== SCO1 (SCO1 cytochrome c oxidase assembly protein) in Equus caballus ==

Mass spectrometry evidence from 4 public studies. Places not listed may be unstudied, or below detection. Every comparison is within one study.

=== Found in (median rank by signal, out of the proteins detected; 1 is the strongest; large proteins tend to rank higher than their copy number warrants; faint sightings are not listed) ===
• left ventricle | no. 1200 of 4500 (1 study)
• right ventricle | no. 1300 of 4600 (1 study)
• right atrium | no. 1600 of 3900 (2 studies, 1400 to 1800)
• left atrium | no. 1400 of 3100 (3 studies, 1400 to 2000)
• common digital extensor tendon | no. 1900 of 3800 (1 study)
• superficial digital flexor tendon | no. 2100 of 4600 (1 study)
• deep digital flexor tendon | no. 2200 of 3900 (1 study)